Gallus gallus BPNT1 (Uncharacterized protein) [F1P2D2]

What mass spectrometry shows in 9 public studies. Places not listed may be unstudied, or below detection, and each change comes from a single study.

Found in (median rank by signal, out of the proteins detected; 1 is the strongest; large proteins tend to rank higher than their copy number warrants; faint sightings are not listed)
• liver | no. 560 of 3300 (2 studies, 270 to 850)
• DT40 cells | no. 870 of 5100 (2 studies, 790 to 950)
• chondrogenic micromass culture | no. 1500 of 5900 (1 study)
• bursa of Fabricius (Gallus gallus with Reticuloendotheliosis virus) | no. 1500 of 5600 (1 study)
• midbrain | no. 1600 of 5800 (1 study)
• brain | no. 2100 of 6300 (1 study)

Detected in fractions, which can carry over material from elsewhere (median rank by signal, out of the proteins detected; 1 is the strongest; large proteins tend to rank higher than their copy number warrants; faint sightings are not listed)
• DT40 cells, chromatin | no. 1200 of 5700 (1 study)

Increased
• day 15 vs day 1 of chondrogenic culture [chondrogenic micromass cultures from chicken embryonic limb bud chondroprogenitor cells]: 1.7-fold (n=3)
• day 6 vs day 1 of chondrogenic culture [chondrogenic micromass cultures from chicken embryonic limb bud chondroprogenitor cells]: 2-fold (n=3)

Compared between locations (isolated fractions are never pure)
• migrasomes (collagen) vs cell body [Gallus gallus embryo cells]: 1.5-fold lower (n=3)